Homo sapiens Tubulin polyglutamylase complex subunit 2 (TPGS2)

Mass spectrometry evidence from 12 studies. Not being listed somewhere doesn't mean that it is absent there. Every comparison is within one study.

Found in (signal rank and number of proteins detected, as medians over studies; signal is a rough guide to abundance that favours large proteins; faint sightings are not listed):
• induced pluripotent stem cells — rank 4800 of 7900 (1 study)
• Mast97 cells — rank 5800 of 8700 (1 study)

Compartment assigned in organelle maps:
• cytosol, including cytoskeleton — HCC827 cells, NCI-H322 cells
• cytosol — NCI-H727 cells, HEK293 cells

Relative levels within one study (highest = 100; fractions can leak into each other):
• HCC38 cells 100, T47D cells 71, CAL-51 cells 66, HCC1143 cells 62, down to BT-20 cells 39
• NALM-16 cells 100, MHH-CALL-2 cells 99, 697 cells 98, PF-382 cells 95, down to NALL-1 cells 35

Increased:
• human IMR90 lung fibroblasts | 8 uM Bortezomib (4 h) vs untreated, proliferative cells | 2.9-fold (n=4)
• human IMR90 lung fibroblasts | 8 uM Bortezomib (4 h) vs untreated, senescent cells | 3.6-fold (n=4)
• human iPSC-derived cells carrying doxycycline-inducible NGN2, cultured feeder-free | day 14 of neuronal induction vs undifferentiated iPSCs | quantified only in Day 14 neurons (n=3)

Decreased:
• embryoid bodies differentiated from human HS980 embryonic stem cells vs human HS980 embryonic stem cells | embryoid body differentiation vs undifferentiated stem cells | 2.8-fold (n=3)
• H9 human embryonic stem cells differentiating into induced neurons by NGN2 induction | day 1 vs day 0 of neuronal differentiation | 2.2-fold (n=2)
• H9 human embryonic stem cells differentiating into induced neurons by NGN2 induction | day 2 vs day 0 of neuronal differentiation | 1.9-fold (n=2)
• H9 human embryonic stem cells differentiating into induced neurons by NGN2 induction | day 4 vs day 0 of neuronal differentiation | 1.8-fold (n=2)
• H9 human embryonic stem cells differentiating into induced neurons by NGN2 induction | day 6 vs day 0 of neuronal differentiation | 1.4-fold (n=2)
• human SH-SY5Y neuroblastoma cells | differentiation for 10 days vs undifferentiated, wild type | 1.7-fold (n=3)